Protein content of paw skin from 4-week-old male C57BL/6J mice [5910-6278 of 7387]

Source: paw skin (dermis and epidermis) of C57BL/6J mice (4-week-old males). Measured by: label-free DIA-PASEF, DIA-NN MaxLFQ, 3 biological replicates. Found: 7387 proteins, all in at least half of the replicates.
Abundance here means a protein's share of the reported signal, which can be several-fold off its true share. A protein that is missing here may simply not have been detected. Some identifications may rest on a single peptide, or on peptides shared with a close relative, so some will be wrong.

symbol	protein name	abundance (ppm)	found in
Cwf19l2	CWF19-like protein 2	5.5	3/3
Hspb7	Heat shock protein beta-7	5.5	3/3
Snap47	Synaptosomal-associated protein 47	5.5	3/3
Ppp1r37	Protein phosphatase 1 regulatory subunit 37	5.5	3/3
Gjb6	Gap junction beta-6 protein	5.5	3/3
Slfn5	Schlafen family member 5	5.5	3/3
Smpd3	Sphingomyelin phosphodiesterase 3	5.5	3/3
Ncoa3	Nuclear receptor coactivator 3	5.5	3/3
Kif11	Kinesin-like protein KIF11	5.5	3/3
Crtc3	CREB-regulated transcription coactivator 3	5.5	3/3
Cldn5	Claudin-5	5.5	3/3
Ptrhd1	Putative peptidyl-tRNA hydrolase PTRHD1	5.5	3/3
Dtx2	Probable E3 ubiquitin-protein ligase DTX2	5.5	3/3
Tyw1	S-adenosyl-L-methionine-dependent tRNA 4-demethylwyosine synthase TYW1	5.5	3/3
Slc25a16	Solute carrier family 25 member 16	5.5	3/3
Arl6ip4	ADP-ribosylation factor-like protein 6-interacting protein 4	5.4	3/3
Grk6	G protein-coupled receptor kinase 6	5.4	3/3
H1-6	Histone H1t	5.4	3/3
Dus2	tRNA-dihydrouridine(20) synthase [NAD(P)+]-like	5.4	3/3
Kdm5b	Lysine-specific demethylase 5B	5.4	3/3
Nova1	RNA-binding protein Nova-1	5.4	3/3
Mfsd8	Major facilitator superfamily domain-containing protein 8	5.4	3/3
Ngfr	Tumor necrosis factor receptor superfamily member 16	5.4	3/3
Hif1an	Hypoxia-inducible factor 1-alpha inhibitor	5.4	3/3
Rfx2	DNA-binding protein RFX2	5.4	3/3
Men1	Menin	5.4	3/3
Tyro3	Tyrosine-protein kinase receptor TYRO3	5.4	3/3
Casc3	Protein CASC3	5.4	3/3
Mbtd1	MBT domain-containing protein 1	5.4	3/3
Plek	Pleckstrin	5.4	3/3
Pde2a	cGMP-dependent 3',5'-cyclic phosphodiesterase	5.4	3/3
Mical2	[F-actin]-monooxygenase MICAL2	5.4	3/3
Rrm2	Ribonucleoside-diphosphate reductase subunit M2	5.4	3/3
Scaf1	Splicing factor, arginine/serine-rich 19	5.4	3/3
Ccdc167	Coiled-coil domain-containing protein 167	5.4	3/3
H2-DMb1	Class II histocompatibility antigen, M beta 1 chain	5.4	3/3
Rnasel	2-5A-dependent ribonuclease	5.4	3/3
Zcchc24	Zinc finger CCHC domain-containing protein 24	5.4	3/3
Col20a1	Collagen alpha-1(XX) chain	5.4	2/3
Mocs1	Molybdenum cofactor biosynthesis protein 1	5.4	3/3
Fbn2	Fibrillin-2	5.4	3/3
Lcat	Phosphatidylcholine-sterol acyltransferase	5.4	3/3
Adgre5	Adhesion G protein-coupled receptor E5	5.3	3/3
Map2k7	Dual specificity mitogen-activated protein kinase kinase 7	5.3	3/3
Krtap6-2	Keratin-associated protein 6-2	5.3	2/3
Alg10b	Dol-P-Glc:Glc(2)Man(9)GlcNAc(2)-PP-Dol alpha-1,2-glucosyltransferase	5.3	3/3
Slc66a3	Solute carrier family 66 member 3	5.3	3/3
Twsg1	Twisted gastrulation protein homolog 1	5.3	3/3
Pfdn1	Prefoldin subunit 1	5.3	3/3
Bcl11a	BCL11 transcription factor A	5.3	2/3
Ar	Androgen receptor	5.3	3/3
Snx8	Sorting nexin-8	5.3	3/3
Acp2	Lysosomal acid phosphatase	5.3	3/3
Mea1	Male-enhanced antigen 1	5.3	3/3
Gdap2	Ganglioside-induced differentiation-associated protein 2	5.3	3/3
Fuca2	Plasma alpha-L-fucosidase	5.3	3/3
Dnmbp	Dynamin-binding protein	5.3	3/3
Ubn1	Ubinuclein-1	5.3	2/3
Polg	DNA polymerase subunit gamma-1	5.3	3/3
Aars2	Alanine--tRNA ligase, mitochondrial	5.3	3/3
Usp40	Ubiquitin carboxyl-terminal hydrolase 40	5.3	3/3
Cyld	Ubiquitin carboxyl-terminal hydrolase CYLD	5.3	3/3
Ncoa2	Nuclear receptor coactivator 2	5.3	3/3
Tmub1	Transmembrane and ubiquitin-like domain-containing protein 1	5.3	3/3
Notch1/Notch3	Neurogenic locus notch homolog protein 1	5.3	3/3
Acer1	Alkaline ceramidase 1	5.3	3/3
Hdac10	Polyamine deacetylase HDAC10	5.3	3/3
Nipal1	Magnesium transporter NIPA3	5.3	3/3
Usp46	Ubiquitin carboxyl-terminal hydrolase 46	5.3	3/3
Ptdss1	Phosphatidylserine synthase 1	5.3	3/3
Tpk1	Thiamine pyrophosphokinase 1	5.3	3/3
Slc22a23	Solute carrier family 22 member 23	5.3	3/3
Hdac4	Histone deacetylase 4	5.3	3/3
Ankrd49	Ankyrin repeat domain-containing protein 49	5.3	3/3
Setd1a	Histone-lysine N-methyltransferase SETD1A	5.3	3/3
Polr3e	DNA-directed RNA polymerase III subunit RPC5	5.3	3/3
Kif16b	Kinesin-like protein KIF16B	5.3	3/3
Agpat5	1-acyl-sn-glycerol-3-phosphate acyltransferase epsilon	5.3	3/3
Cmtm6	CKLF-like MARVEL transmembrane domain-containing protein 6	5.3	3/3
Apcs	Serum amyloid P-component	5.3	3/3
Smg7	Nonsense-mediated mRNA decay factor SMG7	5.3	3/3
Smc5	Structural maintenance of chromosomes protein 5	5.2	3/3
Ctnnal1	Alpha-catulin	5.2	3/3
Pusl1	tRNA pseudouridine synthase-like 1	5.2	3/3
Pou2f1	POU domain, class 2, transcription factor 1	5.2	3/3
Exd2	Exonuclease 3'-5' domain-containing protein 2	5.2	3/3
Utp25	U3 small nucleolar RNA-associated protein 25 homolog	5.2	3/3
Ear2	Eosinophil cationic protein 2	5.2	3/3
Dnajc25	DnaJ homolog subfamily C member 25	5.2	3/3
Tnfaip2	Tumor necrosis factor alpha-induced protein 2	5.2	3/3
Plekhm2	Pleckstrin homology domain-containing family M member 2	5.2	3/3
Aox1	Aldehyde oxidase 1	5.2	3/3
Taf5	Transcription initiation factor TFIID subunit 5	5.2	3/3
Nsun5	28S rRNA (cytosine-C(5))-methyltransferase	5.2	3/3
Smarcal1	SWI/SNF-related matrix-associated actin-dependent regulator of chromatin subfamily A-like protein 1	5.2	3/3
Nedd1	Protein NEDD1	5.2	3/3
Agpat1	1-acyl-sn-glycerol-3-phosphate acyltransferase alpha	5.2	3/3
Tk2	Thymidine kinase 2, mitochondrial	5.2	3/3
Lman2l	VIP36-like protein	5.2	3/3
Mcee	Methylmalonyl-CoA epimerase, mitochondrial	5.2	3/3
Mrpl3	Large ribosomal subunit protein uL3m	5.2	3/3
Srd5a3	Polyprenal reductase	5.2	3/3
Xxylt1	Xyloside xylosyltransferase 1	5.2	3/3
Sars2	Serine--tRNA ligase, mitochondrial	5.2	3/3
Tubgcp4	Gamma-tubulin complex component 4	5.2	3/3
Usp34	Ubiquitin carboxyl-terminal hydrolase 34	5.2	3/3
Rfk	Riboflavin kinase	5.2	3/3
Kdm2a	Lysine-specific demethylase 2A	5.2	3/3
Taf6	Transcription initiation factor TFIID subunit 6	5.2	3/3
Slc30a6	Zinc transporter 6	5.2	3/3
Cyfip2	Cytoplasmic FMR1-interacting protein 2	5.2	2/3
Map3k7	Mitogen-activated protein kinase kinase kinase 7	5.1	3/3
B4gat1	Beta-1,4-glucuronyltransferase 1	5.1	3/3
Tmem41a	Transmembrane protein 41A	5.1	3/3
Phf10	PHD finger protein 10	5.1	3/3
Arhgef4	Rho guanine nucleotide exchange factor 4	5.1	3/3
Agap1/Agap3	Arf-GAP with GTPase, ANK repeat and PH domain-containing protein 1	5.1	3/3
Fmc1	Protein FMC1 homolog	5.1	3/3
Rasal1	RasGAP-activating-like protein 1	5.1	3/3
Rftn1	Raftlin	5.1	3/3
Zc3hav1l	Zinc finger CCCH-type antiviral protein 1-like	5.1	3/3
Pcnt	Pericentrin	5.1	3/3
Fbxo7	F-box only protein 7	5.1	3/3
Fahd1	Oxaloacetate tautomerase FAHD1, mitochondrial	5.1	3/3
Fam110a	Protein FAM110A	5.1	3/3
Ssx2ip	Afadin- and alpha-actinin-binding protein	5.1	3/3
Rgs3	Regulator of G-protein signaling 3	5.1	3/3
Zcchc10	Zinc finger CCHC domain-containing protein 10	5.1	3/3
Elane	Neutrophil elastase	5.1	2/3
Rif1	Telomere-associated protein RIF1	5.1	3/3
Lamc3	Laminin subunit gamma-3	5.1	3/3
Serpine2	Glia-derived nexin	5.1	3/3
Ttc39c	Tetratricopeptide repeat protein 39C	5.1	3/3
Cnot4	CCR4-NOT transcription complex subunit 4	5.1	3/3
Ralgps2	Ras-specific guanine nucleotide-releasing factor RalGPS2	5.1	3/3
Jpt1	Jupiter microtubule associated homolog 1	5.1	3/3
Sh2b1	SH2B adapter protein 1	5.1	3/3
Lysmd2	LysM and putative peptidoglycan-binding domain-containing protein 2	5.1	3/3
Thap11	THAP domain-containing protein 11	5.1	3/3
Themis2	Protein THEMIS2	5.1	3/3
Anln	Anillin	5.1	3/3
Adck5	Uncharacterized aarF domain-containing protein kinase 5	5.1	3/3
Peak1	Inactive tyrosine-protein kinase PEAK1	5.1	3/3
Psme3ip1	PSME3-interacting protein	5.1	3/3
Tmem222	Transmembrane protein 222	5.1	3/3
Phrf1	PHD and RING finger domain-containing protein 1	5.1	3/3
Amotl1	Angiomotin-like protein 1	5.1	3/3
Dok2	Docking protein 2	5.1	3/3
Kif3a	Kinesin-like protein KIF3A	5.1	3/3
Gpatch8	G patch domain-containing protein 8	5.1	3/3
Cisd3	CDGSH iron-sulfur domain-containing protein 3, mitochondrial	5	3/3
Ilrun	Protein ILRUN	5	3/3
Ep400	E1A-binding protein p400	5	3/3
Caap1	Caspase activity and apoptosis inhibitor 1	5	3/3
Tars3	Threonine--tRNA ligase 2, cytoplasmic	5	3/3
Tigar	Fructose-2,6-bisphosphatase TIGAR	5	3/3
Med25	Mediator of RNA polymerase II transcription subunit 25	5	3/3
Tmem192	Transmembrane protein 192	5	3/3
Map3k6	Mitogen-activated protein kinase kinase kinase 6	5	3/3
Pde8a	High affinity cAMP-specific and IBMX-insensitive 3',5'-cyclic phosphodiesterase 8A	5	3/3
Cemip2	Cell surface hyaluronidase	5	3/3
Dhrs11	Dehydrogenase/reductase SDR family member 11	5	3/3
Rit1	GTP-binding protein Rit1	5	3/3
Chd1	Chromodomain-helicase-DNA-binding protein 1	5	3/3
Mrpl27	Large ribosomal subunit protein bL27m	5	3/3
Csnk1e	Casein kinase I isoform epsilon	5	3/3
Mbd1	Methyl-CpG-binding domain protein 1	5	3/3
Tyw5	tRNA wybutosine-synthesizing protein 5	5	3/3
Thap4	Peroxynitrite isomerase THAP4	5	3/3
Nudt18	8-oxo-dGDP phosphatase NUDT18	5	3/3
Zbtb20	Zinc finger and BTB domain-containing protein 20	5	3/3
B4galt1	Beta-1,4-galactosyltransferase 1	5	3/3
Fbxw8	F-box/WD repeat-containing protein 8	5	3/3
Cnst	Consortin	5	3/3
Acoxl	Acyl-coenzyme A oxidase-like protein	5	3/3
Nubpl	Iron-sulfur cluster transfer protein NUBPL	5	3/3
Sdf2l1	Stromal cell-derived factor 2-like protein 1	4.9	3/3
Ncapg2	Condensin-2 complex subunit G2	4.9	3/3
H2-Eb1		4.9	3/3
Mcfd2	Multiple coagulation factor deficiency protein 2 homolog	4.9	3/3
Ccnk	Cyclin-K	4.9	3/3
Ccdc50	Coiled-coil domain-containing protein 50	4.9	3/3
Zmym2	Zinc finger MYM-type protein 2	4.9	3/3
Fbxo28	F-box only protein 28	4.9	3/3
Tmem147	BOS complex subunit TMEM147	4.9	3/3
Arf1	ADP-ribosylation factor 1	4.9	3/3
Rnpc3	RNA-binding region-containing protein 3	4.9	3/3
Chmp4c	Charged multivesicular body protein 4c	4.9	3/3
Dph2	2-(3-amino-3-carboxypropyl)histidine synthase subunit 2	4.9	3/3
Map4k3	Mitogen-activated protein kinase kinase kinase kinase 3	4.9	3/3
Micall2	MICAL-like protein 2	4.9	3/3
Kbtbd4	Kelch repeat and BTB domain-containing protein 4	4.9	3/3
Nmnat3	Nicotinamide/nicotinic acid mononucleotide adenylyltransferase 3	4.9	3/3
Nsd3	Histone-lysine N-methyltransferase NSD3	4.9	3/3
Irak3	Interleukin-1 receptor-associated kinase 3	4.9	3/3
Ebf1/Ebf2	Transcription factor COE1	4.9	3/3
Mmtag2	Multiple myeloma tumor-associated protein 2 homolog	4.9	3/3
Ifit1	Antiviral innate immune response effector IFIT1	4.9	3/3
Stx16	Syntaxin-16	4.9	3/3
Tmem184a	Transmembrane protein 184A	4.9	3/3
Epb42	Protein 4.2	4.9	3/3
Sesn1	Sestrin-1	4.9	3/3
Uros	Uroporphyrinogen-III synthase	4.9	3/3
Tram2	Translocating chain-associated membrane protein 2	4.9	3/3
Alg11	GDP-Man:Man(3)GlcNAc(2)-PP-Dol alpha-1,2-mannosyltransferase	4.9	3/3
Srebf2	Sterol regulatory element-binding protein 2	4.9	3/3
Chst14	Carbohydrate sulfotransferase 14	4.9	3/3
Eif1ad	Probable RNA-binding protein EIF1AD	4.8	3/3
Dlx3	Homeobox protein DLX-3	4.8	3/3
Map2k5	Dual specificity mitogen-activated protein kinase kinase 5	4.8	3/3
Clec16a	Protein CLEC16A	4.8	3/3
Fastkd2	FAST kinase domain-containing protein 2, mitochondrial	4.8	3/3
Pogz	Pogo transposable element with ZNF domain	4.8	3/3
Bet1	BET1 homolog	4.8	3/3
Arntl		4.8	3/3
Phkg2	Phosphorylase b kinase gamma catalytic chain, liver/testis isoform	4.8	3/3
Mettl21A	Protein N-lysine methyltransferase METTL21A	4.8	3/3
Uri1	Unconventional prefoldin RPB5 interactor	4.8	3/3
Nradd	Death domain-containing membrane protein NRADD	4.8	3/3
Orc4	Origin recognition complex subunit 4	4.8	3/3
Ube2f	NEDD8-conjugating enzyme UBE2F	4.8	3/3
Wwp1	NEDD4-like E3 ubiquitin-protein ligase WWP1	4.8	3/3
Adam9	Disintegrin and metalloproteinase domain-containing protein 9	4.8	3/3
Fcho1	F-BAR domain only protein 1	4.8	3/3
Zfand2b	AN1-type zinc finger protein 2B	4.8	3/3
Hykk	Hydroxylysine kinase	4.8	3/3
Tbc1d24	TBC1 domain family member 24	4.8	3/3
Homer3	Homer protein homolog 3	4.8	3/3
Nepro	Nucleolus and neural progenitor protein	4.8	3/3
Miga2	Mitoguardin 2	4.8	3/3
Dhps	Deoxyhypusine synthase	4.8	3/3
Znf750	Zinc finger protein 750	4.8	3/3
Als2cl	ALS2 C-terminal-like protein	4.8	3/3
Lrrc8d	Volume-regulated anion channel subunit LRRC8D	4.8	3/3
Gpn1	GPN-loop GTPase 1	4.8	3/3
Igfals	Insulin-like growth factor-binding protein complex acid labile subunit	4.8	3/3
Marchf6	E3 ubiquitin-protein ligase MARCHF6	4.8	3/3
Prkag2	5'-AMP-activated protein kinase subunit gamma-2	4.8	3/3
Itga9	Integrin alpha-9	4.8	3/3
Dusp11	RNA/RNP complex-1-interacting phosphatase	4.7	3/3
Tbpl1	TATA box-binding protein-like 1	4.7	3/3
Trmt1l	tRNA (guanine(27)-N(2))-dimethyltransferase	4.7	3/3
Nfat5	Nuclear factor of activated T-cells 5	4.7	3/3
Evi5	Ecotropic viral integration site 5 protein	4.7	3/3
Cox7a2l		4.7	3/3
Erc2	ERC protein 2	4.7	3/3
Cdh11	Cadherin-11	4.7	3/3
Fgfr2/Fgfr3	Fibroblast growth factor receptor 2	4.7	3/3
Dusp12	Dual specificity protein phosphatase 12	4.7	3/3
Rgp1	RAB6A-GEF complex partner protein 2	4.7	3/3
Rtn1	Reticulon-1	4.7	3/3
Rpf1	Ribosome production factor 1	4.7	3/3
Trim41	E3 ubiquitin-protein ligase TRIM41	4.7	3/3
Grip1	Glutamate receptor-interacting protein 1	4.7	3/3
Tmem245	Transmembrane protein 245	4.7	3/3
Tfb1m	Dimethyladenosine transferase 1, mitochondrial	4.7	3/3
Dnajc16	DnaJ homolog subfamily C member 16	4.7	3/3
Ecscr	Endothelial cell-specific chemotaxis regulator	4.7	3/3
Fndc3a	Fibronectin type-III domain-containing protein 3A	4.7	3/3
Ing3	Inhibitor of growth protein 3	4.7	3/3
Coil	Coilin	4.7	3/3
Fzd2/Fzd7	Frizzled-2	4.7	3/3
Ppp6r2	Serine/threonine-protein phosphatase 6 regulatory subunit 2	4.7	3/3
Sike1	Suppressor of IKBKE 1	4.7	3/3
Frk/Mst1r/Src	Tyrosine-protein kinase FRK	4.7	3/3
Nfkbib	NF-kappa-B inhibitor beta	4.7	3/3
Usp38	Ubiquitin carboxyl-terminal hydrolase 38	4.7	3/3
Alox15	Polyunsaturated fatty acid lipoxygenase ALOX15	4.7	3/3
Gins4	DNA replication complex GINS protein SLD5	4.7	3/3
Anapc10	Anaphase-promoting complex subunit 10	4.7	3/3
Eif4enif1	Eukaryotic translation initiation factor 4E transporter	4.7	3/3
Gpr89	Golgi pH regulator	4.7	3/3
Nol8	Nucleolar protein 8	4.7	3/3
Tmem131	Transmembrane protein 131	4.7	2/3
Thbs2	Thrombospondin-2	4.7	3/3
Spty2d1	Protein SPT2 homolog	4.7	3/3
Rbks	Ribokinase	4.7	3/3
Cnot7	CCR4-NOT transcription complex subunit 7	4.7	3/3
Polr2f	DNA-directed RNA polymerases I, II, and III subunit RPABC2	4.7	3/3
Pals1	Protein PALS1	4.6	3/3
Hspbap1	HSPB1-associated protein 1	4.6	3/3
Pard6b/Pard6g	Partitioning defective 6 homolog beta	4.6	3/3
Golm2	Protein GOLM2	4.6	3/3
Sema3f	Semaphorin-3F	4.6	3/3
Ncf1	Neutrophil cytosol factor 1	4.6	3/3
Ibtk	Inhibitor of Bruton tyrosine kinase	4.6	2/3
Gfod2	Glucose-fructose oxidoreductase domain-containing protein 2	4.6	3/3
Epb41l4b	Band 4.1-like protein 4B	4.6	3/3
Afg1l	AFG1-like ATPase	4.6	3/3
Adcy9	Adenylate cyclase type 9	4.6	3/3
Dtx3	Probable E3 ubiquitin-protein ligase DTX3	4.6	3/3
Cd74	H-2 class II histocompatibility antigen gamma chain	4.6	3/3
Thsd4	Thrombospondin type-1 domain-containing protein 4	4.6	3/3
Rapgef2	Rap guanine nucleotide exchange factor 2	4.6	3/3
Txlng	Gamma-taxilin	4.6	3/3
Pitpnm2	Membrane-associated phosphatidylinositol transfer protein 2	4.6	3/3
Rassf5	Ras association domain-containing protein 5	4.6	3/3
Ap4s1	AP-4 complex subunit sigma-1	4.6	3/3
Fgf1	Fibroblast growth factor 1	4.6	2/3
Wrap53	Telomerase Cajal body protein 1	4.6	3/3
Zhx2	Zinc fingers and homeoboxes protein 2	4.6	3/3
Cttnbp2	Cortactin-binding protein 2	4.6	3/3
Sestd1	SEC14 domain and spectrin repeat-containing protein 1	4.6	3/3
Casp9	Caspase-9	4.6	3/3
Leprotl1	Leptin receptor overlapping transcript-like 1	4.6	3/3
Gigyf1	GRB10-interacting GYF protein 1	4.6	3/3
Fam135a	Protein FAM135A	4.6	3/3
Ccnt1	Cyclin-T1	4.5	3/3
Otulinl	Inactive ubiquitin thioesterase OTULINL	4.5	3/3
Marcksl1	MARCKS-related protein	4.5	3/3
Pld4	5'-3' exonuclease PLD4	4.5	3/3
Chrac1	Chromatin accessibility complex protein 1	4.5	3/3
Grb10	Growth factor receptor-bound protein 10	4.5	3/3
Timm17a	Mitochondrial import inner membrane translocase subunit Tim17-A	4.5	3/3
Fbxl8	F-box/LRR-repeat protein 8	4.5	3/3
Wdr89	WD repeat-containing protein 89	4.5	3/3
Clcn3/Clcn4/Clcn5	H(+)/Cl(-) exchange transporter 3	4.5	3/3
Cap2	Adenylyl cyclase-associated protein 2	4.5	3/3
Mtnd4	NADH-ubiquinone oxidoreductase chain 4	4.5	3/3
Braf	Serine/threonine-protein kinase B-raf	4.5	3/3
Lrp4	Low-density lipoprotein receptor-related protein 4	4.5	3/3
Zyg11b	Protein zyg-11 homolog B	4.5	3/3
Fhip2b	FHF complex subunit HOOK-interacting protein 2B	4.5	3/3
Pdk2	[Pyruvate dehydrogenase (acetyl-transferring)] kinase isozyme 2, mitochondrial	4.5	3/3
Mff	Mitochondrial fission factor	4.5	3/3
Ces4a	Carboxylesterase 4A	4.5	3/3
Lrrc8c	Volume-regulated anion channel subunit LRRC8C	4.5	3/3
Pikfyve	1-phosphatidylinositol 3-phosphate 5-kinase	4.5	3/3
Rps6ka6	Ribosomal protein S6 kinase alpha-6	4.5	2/3
Cand2	Cullin-associated NEDD8-dissociated protein 2	4.5	3/3
Cd48	CD48 antigen	4.5	3/3
Eef1akmt4	EEF1A lysine methyltransferase 4	4.5	3/3
Brd1	Bromodomain-containing protein 1	4.5	3/3
Rnpepl1	Aminopeptidase RNPEPL1	4.5	3/3
Kctd10	BTB/POZ domain-containing adapter for CUL3-mediated RhoA degradation protein 3	4.5	3/3
Sh3bp2	SH3 domain-binding protein 2	4.5	3/3
Abi2	Abl interactor 2	4.5	3/3
Zbtb1	Zinc finger and BTB domain-containing protein 1	4.5	3/3
Adamts16	A disintegrin and metalloproteinase with thrombospondin motifs 16	4.5	2/3
Nudt17	m7GpppN-mRNA hydrolase NUDT17	4.5	3/3
Prmt9	Protein arginine N-methyltransferase 9	4.5	3/3
Bloc1s1	Biogenesis of lysosome-related organelles complex 1 subunit 1	4.5	3/3
Cdk13	Cyclin-dependent kinase 13	4.4	3/3
Ctif	CBP80/20-dependent translation initiation factor	4.4	3/3
Ophn1	Oligophrenin-1	4.4	3/3
Fam120c	Constitutive coactivator of PPAR-gamma-like protein 2	4.4	3/3
Kin	DNA/RNA-binding protein KIN17	4.4	3/3
Vwa2	von Willebrand factor A domain-containing protein 2	4.4	3/3
Pi15	Peptidase inhibitor 15	4.4	2/3
Mark4	MAP/microtubule affinity-regulating kinase 4	4.4	3/3
Cers3	Ceramide synthase 3	4.4	3/3
Yipf1	Protein YIPF1	4.4	3/3
Smap	Small acidic protein	4.4	3/3
Spats2l	SPATS2-like protein	4.4	3/3
Wipf2	WAS/WASL-interacting protein family member 2	4.4	3/3
Mlkl	Mixed lineage kinase domain-like protein	4.4	3/3
Prkch	Protein kinase C eta type	4.4	3/3
Gpatch1	G patch domain-containing protein 1	4.4	3/3
Dok1	Docking protein 1	4.4	3/3
Nfx1	Transcriptional repressor NF-X1	4.4	3/3
Mospd1	Motile sperm domain-containing protein 1	4.4	3/3
Hoga1	4-hydroxy-2-oxoglutarate aldolase, mitochondrial	4.4	3/3
Plpp2	Phospholipid phosphatase 2	4.4	3/3
Gtpbp8	GTP-binding protein 8	4.4	3/3
Them6	Protein THEM6	4.4	3/3
C1qtnf6	Complement C1q tumor necrosis factor-related protein 6	4.4	3/3
Gvin1	Interferon-induced very large GTPase 1	4.4	3/3
Enpp1	Ectonucleotide pyrophosphatase/phosphodiesterase family member 1	4.4	3/3
Ip6k1	Inositol hexakisphosphate kinase 1	4.4	3/3